# Trp-Gly

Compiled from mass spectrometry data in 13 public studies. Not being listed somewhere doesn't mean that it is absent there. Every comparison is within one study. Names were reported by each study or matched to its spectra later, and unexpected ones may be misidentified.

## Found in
  stool (Homo sapiens) — 2 studies
  gill (Bathymodiolus puteoserpentis) — 1 study
  cultured cells (Burkholderia sp.) — 1 study
  cultured cells (Eggerthella lenta) — 1 study
  cultured cells (Fusobacterium nucleatum) — 1 study
  feces (Homo sapiens) — 1 study
  jejunum lumen (Homo sapiens) — 1 study
  intestinal lumen (Homo sapiens) — 1 study
  duodenum content (Mus musculus) — 1 study
  large intestine lumen (Mus sp.) — 1 study
  plant tissue (Polygonatum cyrtonema) — 1 study
  fruit endocarp (Solanum lycopersicum) — 1 study
  fruit locular tissue (Solanum lycopersicum) — 1 study
  fruit mesocarp (Solanum lycopersicum) — 1 study
  fruit placenta (Solanum lycopersicum) — 1 study
  seed (Solanum lycopersicum) — 1 study
  fruit skin (Solanum lycopersicum) — 1 study
  cultured cells (Veillonella parvula) — 1 study
  sewage sludge (microbial community) — 1 study
  feces (microbial community with Homo sapiens) — 1 study

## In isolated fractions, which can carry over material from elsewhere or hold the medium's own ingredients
  cultured cells, culture medium (Veillonella parvula) — 1 study